B2R6U8 – Cleavage and polyadenylation specificity factor subunit 5 in Homo sapiens

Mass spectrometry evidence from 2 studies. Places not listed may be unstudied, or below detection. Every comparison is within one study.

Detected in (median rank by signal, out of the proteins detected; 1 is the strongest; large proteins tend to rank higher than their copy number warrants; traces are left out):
gingival fibroblasts (Homo sapiens with Human alphaherpesvirus 1) — #2200 of 5200 (1 study)

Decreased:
day 12 of hepatogenic differentiation vs day 0 undifferentiated [human induced pluripotent stem cells undergoing hepatogenic differentiation]: 2.4x (n=4)
day 12 of HC3X differentiation vs day 0 undifferentiated [human induced pluripotent stem cells undergoing hepatogenic differentiation]: 2.7x (n=4)
day 20 of HC3X differentiation vs day 0 undifferentiated [human induced pluripotent stem cells undergoing hepatogenic differentiation]: 3x (n=4)